**pdxS – Pyridoxal 5'-phosphate synthase subunit PdxS in Mycobacterium tuberculosis [P9WII9]**

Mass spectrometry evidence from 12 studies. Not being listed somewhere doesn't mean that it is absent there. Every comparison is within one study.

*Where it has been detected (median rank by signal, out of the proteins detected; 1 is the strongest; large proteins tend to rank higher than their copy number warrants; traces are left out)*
- cultured cells	#320 of 2000 (11 studies, middle half 160 to 410)

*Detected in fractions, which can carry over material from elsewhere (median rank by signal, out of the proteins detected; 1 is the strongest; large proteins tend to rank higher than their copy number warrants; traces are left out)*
- cultured cells, culture medium	#170 of 760 (2 studies, 150 to 180)

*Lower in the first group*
- acid stress pH 4.5 vs pH 6.5, in culture filtrate of Mycobacterium tuberculosis clinical isolate S169 cultures: 15x (n=3)